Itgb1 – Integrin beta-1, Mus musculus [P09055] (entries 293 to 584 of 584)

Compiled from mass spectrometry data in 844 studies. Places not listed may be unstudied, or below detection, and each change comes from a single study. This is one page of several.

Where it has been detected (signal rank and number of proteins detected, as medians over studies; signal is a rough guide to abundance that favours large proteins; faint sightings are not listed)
olfactory bulb  rank 1800 of 5200 (2 studies, 1600 to 2000)
hypothalamus  rank 2000 of 6300 (5 studies, 1400 to 3900)
cerebral cortex  rank 1900 of 5600 (12 studies, middle half 1800 to 2100)
cochlea  rank 970 of 1500 (1 study)
brainstem  rank 1800 of 5000 (2 studies, 1200 to 2400)
cerebellum  rank 1900 of 5500 (9 studies, middle half 1700 to 2000)
brain  rank 2000 of 5800 (35 studies, middle half 1600 to 2400)
triceps brachii muscle  rank 1200 of 2000 (1 study)
dentate gyrus  rank 1800 of 4700 (1 study)
late 1-cell embryo  rank 1900 of 5200 (2 studies, 1900 to 2000)
RAW264.7 cells (Mus musculus with Streptococcus suis)  rank 1400 of 2800 (1 study)
mammary xenograft tumor (Homo sapiens with Mus musculus)  rank 2400 of 8100 (1 study)
dorsal root ganglion macrophages  rank 1200 of 1900 (1 study)
splenic CD4+ T cells  rank 1100 of 1700 (1 study)
B cells  rank 2300 of 6900 (3 studies, 2100 to 4400)
type II pneumocytes  rank 1100 of 1600 (1 study)
pancreatic ductal adenocarcinoma xenograft (Homo sapiens with Mus musculus)  rank 1500 of 2800 (1 study)
medial prefrontal cortex  rank 1400 of 2400 (1 study)
cortex  rank 2100 of 5400 (2 studies, 1700 to 2500)
activated splenocytes  rank 2100 of 5000 (1 study)
morula  rank 1900 of 4300 (2 studies, 1800 to 2100)
spinal cord  rank 1700 of 3300 (3 studies, 1200 to 2100)
bone marrow pro/pre-B cells  rank 2000 of 4200 (1 study)
striatum  rank 2400 of 6100 (6 studies, 1600 to 3200)
hippocampus  rank 2200 of 5000 (28 studies, middle half 1800 to 2600)
pre-B cells  rank 1700 of 3100 (1 study)
retina  rank 2200 of 4800 (7 studies, 1500 to 2600)
bone marrow neutrophils  rank 2000 of 4000 (3 studies, 1700 to 2100)
inhibitory forebrain neurons  rank 2000 of 3800 (1 study)
lens fiber cells  rank 1600 of 2400 (1 study)
mini-oocytes  rank 2600 of 6000 (1 study)
nucleus accumbens  rank 2400 of 5400 (1 study)
corpus callosum  rank 2500 of 5100 (2 studies, 2200 to 2700)
synovial fluid cells  rank 1900 of 3100 (1 study)
activated B cells  rank 3100 of 7800 (2 studies, 2700 to 3600)
activated CD4+ T cells  rank 2900 of 4600 (2 studies, 2800 to 2900)
Hoxb8-derived neutrophils  rank 2700 of 3900 (1 study)
round spermatids  rank 3700 of 6100 (2 studies, 3200 to 4200)
hippocampal graft (Homo sapiens with Mus musculus)  rank 4700 of 7600 (1 study)

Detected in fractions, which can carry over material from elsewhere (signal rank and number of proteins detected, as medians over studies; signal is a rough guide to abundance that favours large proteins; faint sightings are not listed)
pancreatic cancer cells, cell surface  rank 1 of 590 (1 study)
4T1 cells, small extracellular vesicles  rank 10 of 3300 (2 studies, 9 to 11)
M1 myeloid leukemia cells, cell surface  rank 7 of 800 (1 study)
TKE2 cells, extracellular vesicles  rank 11 of 1200 (1 study)
GT1-7 cells, light organelle pellet  rank 23 of 3500 (1 study)
4T1 cells, extracellular vesicles  rank 14 of 1100 (1 study)
E0771 LM2 cells, plasma membrane  rank 27 of 3300 (1 study)
HCA1 hepatocellular carcinoma cells, extracellular vesicles  rank 13 of 560 (1 study)
4T1 cells, big extracellular vesicles  rank 15 of 620 (1 study)
4T1 cells, microvesicles  rank 13 of 460 (1 study)
embryonic fibroblasts, membranes  rank 39 of 3700 (1 study)
lung, extracellular vesicles  rank 33 of 2600 (1 study)
lung, nuclear extract  rank 58 of 7400 (1 study)
brain endothelial cells, extracellular vesicles  rank 50 of 4900 (1 study)
K7M2 cells, extracellular vesicles  rank 19 of 700 (1 study)
hepatic stellate cells, membranes  rank 46 of 3900 (1 study)
dermal microvascular endothelial cells, extracellular vesicles  rank 43 of 3300 (1 study)
embryonic stem cells, cell surface  rank 24 of 1000 (1 study)
B16-F1R2 cells, extracellular vesicles  rank 31 of 1500 (1 study)
B16-F1 cells, extracellular vesicles  rank 32 of 1500 (1 study)
small intestinal epithelial cells, membranes  rank 84 of 6400 (1 study)
brain microvessels, microvascular fragments  rank 110 of 9100 (1 study)
B16-F10 cells, extracellular vesicles  rank 44 of 1400 (2 studies, 30 to 59)
C2C12 cells, extracellular vesicles  rank 32 of 540 (1 study)
iKras PDAC cells, RNA-bound proteins (OOPS interface)  rank 73 of 2200 (1 study)
primary myoblasts, cytoplasm  rank 98 of 3800 (1 study)
urinary bladder, integral membranes  rank 68 of 1800 (1 study)
embryonic fibroblasts, cell surface  rank 50 of 970 (2 studies, 1 to 98)
lung, integral membranes  rank 74 of 2200 (1 study)
MC3T3-E1 cells, matrix vesicles  rank 65 of 1600 (1 study)
spleen, integral membranes  rank 76 of 2200 (1 study)
T-cell blasts, exosomes  rank 90 of 3100 (1 study)
COPI vesicles  rank 39 of 560 (1 study)
GT1-7 cells, mitochondria  rank 98 of 3400 (1 study)
lung, insoluble fraction  rank 75 of 2000 (1 study)
MH-S cells, extracellular vesicles  rank 120 of 4300 (1 study)
67NR cells, extracellular vesicles  rank 41 of 510 (1 study)
T-cell blasts, T-cell immunological synaptosomes  rank 100 of 3300 (1 study)
cultured cancer cell lines, extracellular vesicles  rank 68 of 1400 (1 study)
splenic dendritic cells, plasma membrane  rank 71 of 1400 (1 study)
blood serum, extracellular vesicles (Mus musculus with Leishmania infantum)  rank 33 of 280 (1 study)
blood plasma, extracellular vesicles  rank 51 of 670 (1 study)
bone marrow-derived macrophages, phagosomes  rank 95 of 2100 (1 study)
RAW264.7 osteoclast-like cells, extracellular vesicles  rank 57 of 610 (1 study)
cytotoxic T cells, extracellular vesicles  rank 91 of 1500 (1 study)
placenta, extracellular vesicles  rank 83 of 1200 (1 study)
RAW264.7 cells, exosomes  rank 67 of 790 (1 study)
induced regulatory T cells, cell surface  rank 120 of 2400 (1 study)
intestine, integral membranes  rank 110 of 1900 (1 study)
kidney, nuclear extract  rank 230 of 7200 (1 study)
AML12 cells, extracellular vesicles  rank 43 of 240 (1 study)
dental epithelium, nucleus  rank 130 of 2000 (1 study)
mesothelial cells, membranes  rank 230 of 6000 (1 study)
SCLC cells, extracellular vesicles  rank 160 of 2300 (1 study)
adipocytes, extracellular vesicles  rank 140 of 1800 (1 study)
prostate dorsolateral lobe, extracellular matrix  rank 120 of 1200 (1 study)
lung, soluble fraction  rank 160 of 1900 (1 study)
brain, RNA-bound proteins (XRNAX)  rank 93 of 670 (1 study)
MC3T3-E1 osteoblasts, extracellular vesicles  rank 93 of 650 (1 study)
mouse embryonic fibroblasts, extracellular vesicles  rank 82 of 380 (1 study)
bone marrow, membranes  rank 390 of 8500 (1 study)
cortical neurons, membranes  rank 190 of 1900 (1 study)
kidney, integral membranes  rank 190 of 1700 (1 study)
dental epithelium, cytoplasm  rank 130 of 790 (1 study)
C2C12 cells, cytoplasm  rank 380 of 6900 (1 study)
Melan-A cells, extracellular vesicles  rank 130 of 830 (1 study)
pancreatic ductal adenocarcinoma cells, integrin adhesion complexes  rank 96 of 420 (1 study)
embryonic fibroblasts, chromatin gradient fraction 2  rank 210 of 1900 (1 study)
blood serum, LDL  rank 100 of 400 (1 study)
T cells, extracellular vesicles  rank 130 of 620 (1 study)
tail tendon, soluble fraction  rank 300 of 2600 (1 study)
hepatic stellate cells, cytosol  rank 330 of 3100 (1 study)
brown adipose tissue, mitochondria  rank 390 of 4300 (1 study)
heart, integral membranes  rank 200 of 1100 (1 study)
small intestinal epithelial cells, cytosol  rank 420 of 4900 (1 study)
heart, membranes  rank 380 of 3800 (2 studies, 260 to 500)
C2C12 myotubes, culture medium  rank 220 of 1200 (1 study)
brain endothelial cells, culture medium  rank 300 of 2000 (1 study)
J774 macrophages, light membranes  rank 380 of 3100 (1 study)
embryonic fibroblasts, chromatin gradient fraction 4  rank 300 of 1900 (1 study)
intestinal organoids, mitochondria  rank 360 of 2700 (1 study)
bone marrow-derived dendritic cells, phagosomes  rank 350 of 2300 (1 study)
heart left ventricle, soluble fraction  rank 470 of 3800 (1 study)
embryonic fibroblasts, chromatin gradient fraction 3  rank 240 of 990 (1 study)
brain, extracellular vesicles  rank 470 of 3700 (1 study)
testis, 80S ribosomes  rank 300 of 1300 (1 study)
pancreas, soluble fraction  rank 520 of 4000 (1 study)
gonadal white adipocytes, culture medium  rank 690 of 6900 (1 study)
brown adipocytes, mitochondria  rank 480 of 3200 (1 study)
cancer-associated fibroblasts, culture medium  rank 500 of 3400 (1 study)
heart, mitochondria  rank 390 of 2000 (1 study)
RAW264.7 cells, phagosomes  rank 460 of 2800 (1 study)
astrocytes, culture medium  rank 520 of 3400 (1 study)
9091 pancreatic cancer cells, culture medium  rank 500 of 2700 (1 study)
liver, nuclear extract  rank 790 of 6500 (1 study)
blood serum, depleted of abundant proteins  rank 400 of 1700 (2 studies, 200 to 610)
primary hepatocytes, insoluble fraction  rank 490 of 2200 (1 study)
kidney, extracted fraction  rank 510 of 2300 (1 study)
neocortex, polysomes  rank 510 of 2000 (1 study)
neocortex, 80S ribosomes  rank 550 of 2200 (1 study)
8661 pancreatic cancer cells, culture medium  rank 610 of 2600 (1 study)
gastrocnemius muscle, soluble fraction  rank 780 of 4300 (1 study)
liver, mitochondria  rank 570 of 2100 (2 studies, 570 to 580)
liver, cytoplasm  rank 1000 of 6600 (1 study)
skeletal muscle, soluble fraction  rank 730 of 3100 (1 study)
embryonic stem cells, cytosol  rank 790 of 3300 (1 study)
embryonic stem cells, nuclear extract  rank 860 of 3800 (1 study)
frontal cortex, synaptosomes  rank 770 of 3000 (1 study)
stem cells, chromatin  rank 930 of 4300 (1 study)
liver, membranes  rank 850 of 3500 (1 study)
early differentiated embryonic stem cells, chromatin  rank 990 of 4200 (1 study)
epiblast stem cells, chromatin  rank 1000 of 4000 (1 study)
bone marrow neutrophils, neutrophil extracellular traps (Mus musculus with SFTS virus)  rank 1100 of 4200 (1 study)
brain and spinal cord, myelin  rank 1200 of 4400 (1 study)
pluripotent stem cells, chromatin  rank 1400 of 5600 (1 study)
C2C12 cells, nucleus  rank 1600 of 5800 (1 study)
bone marrow, cytoplasm  rank 2000 of 7300 (1 study)
cerebral cortex, synaptoneurosomes  rank 2400 of 8600 (1 study)

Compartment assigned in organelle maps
plasma membrane  cortical neurons, kidney, liver, tibialis anterior muscle, E14TG2a cells

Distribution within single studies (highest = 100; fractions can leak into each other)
mesangial cells 100, podocytes 87, glomerular endothelial cells 48
kidney 100, liver 41, brain 22
intestinal smooth muscle 100, intestinal crypt (Paneth cell-enriched) 34, intestinal villus 32
lung 100, kidney 24, spleen 4, thymus 3
blastocyst 100, late 2-cell embryo 63, 4-cell embryo 55, MII oocytes 54, down to 8-cell embryo 48
tendon 100, muscle-tendon junction 44, skeletal muscle 31
cultured microglia 100, microglia 31, BV-2 cells 31
kidney 100, liver 53, brain 30
lung 100, stomach 76, large intestine 44, gonadal adipose tissue 35, down to brain 7
sciatic nerve 100, dorsal root ganglion 43, paw skin 23, dorsal spinal cord 9
fractions of neural stem cells: nucleus 100, whole 84, cytosol 34
fractions of 4T1 cells: motile vesicles 100, small extracellular vesicles 32, 2800 g pellet 20, large extracellular vesicles 17, down to blebbisomes 14

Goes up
LPS + IL-4 stimulation vs naive, in primary B cells from mouse lymph nodes, activated in culture: 6.6x (n=3)
activated vs naive, in primary B cells from mouse lymph nodes: 3.9x (n=3)
LPS and IL-4 (24 h) vs naive, in CD19+ B cells sorted from lymph nodes of adult C57BL/6 mice: 4x (n=3)
anti-CD40 (40 h) vs naive, in B cells purified from lymph nodes of adult C57BL/6 mice: 4.5x (n=3)
anti-CD40 + IL-4 (40 h) vs naive, in B cells purified from lymph nodes of adult C57BL/6 mice: 5.5x (n=3)
anti-IgM (40 h) vs naive, in B cells purified from lymph nodes of adult C57BL/6 mice: 9.2x (n=3)
anti-IgM + anti-CD40 (40 h) vs naive, in B cells purified from lymph nodes of adult C57BL/6 mice: 9x (n=3); this study has 2 more such comparisons
Compound 27 Elovl1 inhibitor (7 days) vs vehicle, in membrane fraction of bone marrow cells from INR leukemic mice co-cultured with bone marrow endothelial cells: 1.8x (n=3)
PGN4.9 nanoadjuvant vs no nanoadjuvant, in IL-4-polarised macrophages, in bone marrow-derived macrophages from C57BL/6 mice differentiated in culture with M-CSF: 3x (n=3)
CD3/CD28 activation for 24 h vs non-stimulated, empty vector, in primary CD4+ T cells from mice transduced with an empty vector: 1.8x (n=4)
CD3/CD28 activation for 48 h vs non-stimulated, empty vector, in primary CD4+ T cells from mice transduced with an empty vector: 2.1x (n=4)
Dot1l knockout vs wild type, in mouse CD8 T cells activated and expanded in culture for 8 days: 2x (n=4)
CD3/CD28 stimulation for 48 h vs not stimulated, Foxk1 knockout, in CD8+ T cells from wild-type mice: 4x (n=4)
wild-type C. rodentium-attached cells (6 dpi) vs uninfected, in EpCAM+ colonic epithelial cells sorted from distal colon of C57BL/6 mice: 1.3x (n=3)
CRM12 C. rodentium-attached cells (6 dpi) vs uninfected, in EpCAM+ colonic epithelial cells sorted from distal colon of C57BL/6 mice: 1.4x (n=3)
lysolecithin lesion at 7 dpi vs no injection, in corpus callosum of mice: 2.1x (n=4)
lysolecithin lesion at 14 dpi vs no injection, in corpus callosum of mice: 2.1x (n=5)
CYLD-deficient vs wild-type, day 3 of reprogramming, in mouse embryonic fibroblasts and early iPSC colonies during reprogramming with Yamanaka factors: 2x (n=3)
serum/LIF steady state vs 2iL ground state, in mouse E14Tg2a embryonic stem cells: 1.7x (n=3)
2iL to serum/LIF for 1 day vs 2iL, in mouse E14Tg2a embryonic stem cells: 1.6x (n=3)
2iL to serum/LIF for 7 days vs 2iL, in mouse E14Tg2a embryonic stem cells: 1.7x (n=3)
extracellular lipid IVa vs extracellular Kdo2-lipid A (1 ng/mL, 24 h), in immortalized bone-marrow-derived macrophages from mice: 1.7x (n=3)
unilateral ureteral obstruction vs sham operation, in kidney of adult mice: 1.7x (n=5)
lorlatinib vs DMSO, in mouse lung tumor-derived cells expressing Eml4-Alk variant 1: 1.9x (n=4)
IgE and IL-4 vs untreated, in cultured primary mouse mast cells: 1.5x (n=4)
IL-4 and IL-33 vs untreated, in cultured primary mouse mast cells: 1.6x (n=4)
24 h activation with anti-CD3/CD28 vs resting, young mice, in naive CD4+ T cells purified from spleens of mice: quantified only in young activated (n=3)
ERK inhibitor (24 h) vs DMSO, in primary myoblasts isolated from mouse gastrocnemius muscle and expanded in culture: 2.5x (n=3)
round spermatids vs late diplotene spermatocytes, in sorted male germ cells from mouse testis: 2.3x (n=3)
homozygous R349P desmin knock-in vs wild type, type IIa fibers, in laser-microdissected type IIa fibers of soleus and tibialis anterior muscle from mice: 2.5x (n=3)
activated (CD11a-positive) vs control (CD11a-negative) CD4+ T cells, in wild-type mice, in flow-sorted splenic CD4+ T cells from Plasmodium chabaudi-infected mice at day 6 of infection: 5.8x (n=3)
activated (CD11a-positive) vs control (CD11a-negative) CD4+ T cells, in P2rx7 knockout mice, in flow-sorted splenic CD4+ T cells from Plasmodium chabaudi-infected mice at day 6 of infection: 8.1x (n=3)
glutamatergic neuron-specific Fbxo7 knockout vs wild type, in synaptic membrane fraction from striatum of mice: 1.6x (n=3)

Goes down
low-quality vs standard-quality feeder layer, medium at 6 h, in conditioned medium of lethally irradiated mouse 3T3-J2 fibroblast feeder cells: 1.9x (n=3)
trametinib plus nintedanib (7 days) vs untreated, in secreted proteins in concentrated culture supernatant of mouse 9091 pancreatic cancer cells: 1.6x (n=3)
angiotensin II infusion vs saline, in aorta segments of adult male Apoe-/- mice: 1.7x (n=48)
angiotensin II infusion vs saline, in aorta segments of adult male Ldlr-/- mice: 1.6x (n=48)
high-fat diet vs regular chow diet, 6 months, in aorta of Ldlr-deficient mice: 1.9x (n=4)
rapamycin vs no rapamycin, both with anti-IgM + anti-CD40 + IL-4, in primary B cells from mouse lymph nodes, activated in culture: 1.7x (n=3)
MYCi361 vs untreated, both activated, in primary B cells from mouse lymph nodes: 2.1x (n=3)
H. pylori gavage (4 weeks) vs water gavage, in serum of mice: 2.2x (n=6)
unstable plaque vs healthy plaque-free artery, in carotid artery and aortic vessel segments of ApoE-/- C57BL/6J mice on a high-fat diet after tandem stenosis surgery: 2.1x (n=8)
PD184352 (2 uM) vs no inhibitor, both GP33-stimulated for 24 h, in CD8 T cells sorted from lymph nodes of P14 TCR-transgenic mice after in vitro peptide stimulation: 1.5x (n=3)
AGN192403 vs vehicle, in anti-CD3-activated CD8 T cells from spleens of OT-I/Cas9 mice, expanded in culture: 1.7x (n=3)
DSS colitis day 38 vs healthy, in decellularized extracellular matrix of colon from mice: 1.7x (n=5)
day 3 vs day 0 of reprogramming, wild-type, in mouse embryonic fibroblasts and early iPSC colonies during reprogramming with Yamanaka factors: 4.8x (n=3)
day 3 vs day 0 of reprogramming, CYLD-deficient, in mouse embryonic fibroblasts and early iPSC colonies during reprogramming with Yamanaka factors: 3.5x (n=3)
8 weeks high-fat diet vs 8 weeks regular chow, in epididymal visceral white adipose tissue of mice: 1.5x (n=5)
4 weeks high-fat diet then 4 weeks chow vs 8 weeks regular chow, in epididymal visceral white adipose tissue of mice: 1.8x (n=5)
72 h vs 0 h, in mouse embryonic stem cell-derived gastruloids: 1.5x (n=3)
medium from Atg7 knockout adipocytes vs medium from wild type adipocytes, both on high-fat diet, in medium conditioned for 24 h by gonadal white adipose tissue adipocytes from high-fat-diet-fed mice: 2x (n=4)
day 4 neutrophils vs day 0 progenitors, control cells, in neutrophils differentiated from mouse Hoxb8 cells for 4 days vs mouse Hoxb8 cell-derived progenitors, before differentiation: 2.1x (n=3)
Pam3CSK4 (100 ng/mL, 6 h) vs untreated, in immortalized bone-marrow-derived macrophages from mice: 1.5x (n=3)
extracellular Kdo2-lipid A (1 ng/mL, 24 h) vs untreated, in immortalized bone-marrow-derived macrophages from mice: 1.8x (n=3)
Pam3CSK4 priming then transfected Kdo2-lipid A vs untreated, in immortalized bone-marrow-derived macrophages from mice: 2.2x (n=3)
differentiated enterocyte-like state (Wnt inhibition with IWP-2) vs crypt-like state (Wnt stimulation with CHIR99021), in mini-gut organoids grown from mouse Lgr5+ intestinal stem cells in Matrigel: 1.6x (n=3)
differentiated (Wnt inhibition, IWP-2) vs crypt-like (Wnt stimulation, CHIR99021), in mini-gut organoids grown in Matrigel from mouse Lgr5+ intestinal stem cells: 1.6x (n=3)
Coxiella burnetii infection vs uninfected, in extracellular vesicles from J774 mouse macrophage cultures: 3.3x
bleomycin (21 days) vs PBS, in wild type, in lung of adult C57BL/6J mice: 1.3x (n=3)
APP NL-G-F knock-in vs wild type, 12 months old, in CD11b-positive microglia isolated from cerebrum of mice: 1.5x (n=3)
4F mini-oocytes (day 21) vs in vivo fully grown oocytes, in oocyte-like cells (mini-oocytes) induced in culture from mouse embryonic stem cells vs fully grown oocytes collected from ovaries of mice: 1.5x (n=3)
monocytic MDSC vs TAM, in purified monocytic myeloid-derived suppressor cells differentiated ex vivo from bone marrow of C57BL/6 mice vs ex vivo differentiated bone marrow-derived myeloid cells of C57BL/6 mice cultured in B16F0-MCSF conditioned medium: 2.1x (n=3)
E15.5 vs E14, in neocortex lysate of CD-1 mice: 1.9x (n=3)
day 3 vs day 1 after plating, Erk1 R84S, in NIH3T3 mouse fibroblast stable clones expressing human Erk1: 1.6x (n=3)
day 3 vs day 1 after plating, Erk1 R84H, in NIH3T3 mouse fibroblast stable clones expressing human Erk1: 1.6x (n=3)
BB94 vs DMSO, in conditioned medium of cultured pancreatic cancer cells derived from KPCP mouse tumors: 1.8x (n=3)
24 h 2D culture of primary hepatocytes vs whole liver, in primary hepatocytes isolated from liver of adult male C57BL/6NTac mice and 2D-cultured vs liver of adult male C57BL/6NTac mice: 2.8x (n=8)
early diplotene vs late pachytene spermatocytes, in sorted male germ cells from mouse testis: 3x (n=3)
smooth muscle-specific LRP1 knockout vs wild type, in superior mesenteric artery of 14-week-old mice: 1.6x (n=4)
Stat3 S727 mutant vs wild type, in in vitro differentiated Th17 T cells from mouse: 2.2x (n=4)

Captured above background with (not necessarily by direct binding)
FZD4-BioID pull-down vs GFP-BioID pull-down, in streptavidin pull-downs of V5-FZD4-BioID from mouse bEnd.3 brain endothelial cells vs streptavidin pull-downs of GFP-BioID from mouse bEnd.3 brain endothelial cells: 5.6x (n=2)
lock-HRP conjugate vs unlinked lock and HRP mixture, on pMHC N4 probes, in streptavidin pull-downs of biotin-tagged proteins from OT-1 CD8+ T cells on DNA tension probe surfaces presenting pMHC N4: 4.8x (n=3)
light irradiation (100 mA) vs no light, in biotin-labeled proteins enriched from mouse cerebellum after in vivo photo-proximity labeling with GRID2 nanobody Nb381-DBF and labeling reagent 1: quantified only in light 100 mA (n=2)
light irradiation (100 mA) vs no light, in biotin-labeled proteins enriched from mouse cerebellum after in vivo photo-proximity labeling with GRID2 nanobody Nb381-DBF and labeling reagent 2: quantified only in light 100 mA (n=2)
light irradiation (100 mA) vs no light, in biotin-labeled proteins enriched from mouse cerebellum after in vivo photo-proximity labeling with GRID2 nanobody Nb381-DBF and labeling reagent 3 (Hyd-PEG4-dBt): 3.6x (n=2)
light irradiation (50 mA) vs no light, in biotin-labeled proteins enriched from mouse cerebellum after in vivo photo-proximity labeling with GRID2 nanobody Nb381-DBF and labeling reagent 3 (Hyd-PEG4-dBt): 3x (n=2)
Nb381-DBF (GRID2-targeted) vs MBF-COOH photosensitizer, in biotin-labeled proteins enriched from mouse cerebellum after in vivo photo-proximity labeling with labeling reagent 2: quantified only in Nb381-DBF (n=2)
with biotin-phenol vs without biotin-phenol, wild-type TBK1, in streptavidin pull-downs of protease-protected autophagosome content from APEX2-LC3B-expressing mouse embryonic fibroblasts: quantified only in wild type (n=4, technical repeats)
TurboID pull-down vs general negative control, in TurboID streptavidin pull-downs from mouse embryonic fibroblast cells: 3.4x (n=5)
anti-IgLON5 antibody-induced IgLON5 cluster proximity labeling vs control IgG labeling, in primary hippocampal neurons from wild-type neonatal mice cultured to DIV12, biotinylated by antibody-guided proximity labeling: 7.2x (n=4)
anti-Neuroligin 2 IP vs anti-Gria2/3 control IP, in immunoprecipitates from mouse hippocampus extract: 2.2x (n=4)
BMAL1 pull-down vs IgG control, with benzonase, in benzonase-treated chromatin immunoprecipitates from formaldehyde-crosslinked liver of C57BL/6N mice: 5.7x (n=4)
biotin added vs no biotin, after yeast cell uptake, in streptavidin pull-downs from mouse MuTuDC dendritic cells expressing TurboID-IRAP: 9.3x (n=4)

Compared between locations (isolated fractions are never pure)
big EVs vs small EVs, in Mus musculus 4T1 cells: 1.8x lower (n=3)
MoVes vs small EVs, in extracellular vesicles from mouse 4T1 breast cancer cells: 3.5x higher (n=3)
MoVes vs large EVs, in extracellular vesicles from mouse 4T1 breast cancer cells: 5.1x higher (n=3)
brain capillary fraction vs whole brain lysate, in Mus musculus: 13x higher (n=4)
isolated brain endothelial cells vs full brain tissue, in Mus musculus: 24x higher (n=4)
cerebellum vs hippocampus, males, in Mus musculus synaptic membranes: 2.4x higher (n=4)
GFP-positive interneurons vs GFP-negative cells, both from sham mice, in Mus musculus: 4.7x lower (n=6)
GFP-positive interneurons vs GFP-negative cells, both sham, in Mus musculus: 5.9x lower (n=6)
dorsal spinal cord vs dorsal root ganglia, in Mus musculus: 4.8x lower (n=6)
BFP-positive vs reporter-negative cells, in FACS-sorted cells from mouse embryonic stem cell-derived gastruloids: 1.5x lower (n=3)
crypt region (Paneth cell-enriched) vs smooth muscle, in laser-capture microdissected regions of mouse small intestine: 2.6x lower (n=3)
kidney vs brain, in Mus musculus: 4.5x higher (n=2)
kidney vs brain, in Mus musculus: 3.3x higher (n=2)
kidney vs liver, ZT4, in Mus musculus nuclear extract: 3.6x higher (n=3)
kidney vs liver, ZT7, in Mus musculus nuclear extract: 3.3x higher (n=3)
liver vs brain, in Mus musculus: 1.9x higher (n=2)
liver vs brain, in Mus musculus: 1.7x higher (n=2)
lung vs kidney, in Mus musculus: 3.6x higher (n=3)
lung vs liver, in Mus musculus membranes: 15x higher (n=3)
lung vs liver, ZT7, in Mus musculus nuclear extract: 13x higher (n=3)
lung vs liver, ZT10, in Mus musculus nuclear extract: 13x higher (n=3)
mesangial cells vs endothelial cells, in Mus musculus: 2.1x higher (n=5)
nucleus vs cytosol, in mouse neural stem cells: 2.9x higher (n=4)
pDC vs cDC1, in Mus musculus: 1.9x lower (n=4)
podocytes vs endothelial cells, in Mus musculus: 1.8x higher (n=5)
preCFU-E vs preMegE, both wild type, in Mus musculus: 1.7x lower (n=3)
TIS vs parental cell lysate, in Mus musculus T-cell blasts: 29x higher (n=3)
exosomes vs parental cell lysate, in Mus musculus T-cell blasts: 50x higher (n=3)
TIS vs parental cell lysate, in Mus musculus T-cell blasts: 31x higher (n=3)
exosomes vs parental cell lysate, in Mus musculus T-cell blasts: 14x higher (n=3)
tendon vs central muscle, in soleus muscle of mice, dissected into parts: 3.6x higher (n=4)
tendon vs muscle-tendon junction, in soleus muscle of mice, dissected into parts: 1.9x higher (n=4)

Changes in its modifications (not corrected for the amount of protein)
S785 phosphorylation (P09055): HBSS starvation (1 h) vs fed DMEM, in ULK1-re-expressing cells, in ULK1/ULK2 double knockout mouse embryonic fibroblasts: 1.6x lower (n=5)
S785 phosphorylation (P09055): human ULK1 re-expression vs vector control, both starved in HBSS, in ULK1/ULK2 double knockout mouse embryonic fibroblasts: 3.8x higher (n=5)
T777 phosphorylation (P09055): 450 mOsm/l medium vs 350 mOsm/l control, both at 37 °C, in quiescent primary lung fibroblasts from mice, grown to confluence in culture: 1.8x lower (n=2)
T777 phosphorylation (P09055): 32 °C vs 37 °C, both in 350 mOsm/l medium, in quiescent primary lung fibroblasts from mice, grown to confluence in culture: 1.5x lower (n=2)
T789 phosphorylation (P09055): 450 mOsm/l medium vs 350 mOsm/l control, both at 37 °C, in quiescent primary lung fibroblasts from mice, grown to confluence in culture: 1.9x lower (n=2)
T789 phosphorylation (P09055): 32 °C vs 37 °C, both in 350 mOsm/l medium, in quiescent primary lung fibroblasts from mice, grown to confluence in culture: 1.9x lower (n=2)
Y783 phosphorylation (P09055): Fgfr2 lacking exon 18 vs full-length Fgfr2, in mouse NMuMG mammary epithelial cells stably expressing the indicated construct: 1.9x higher (n=4)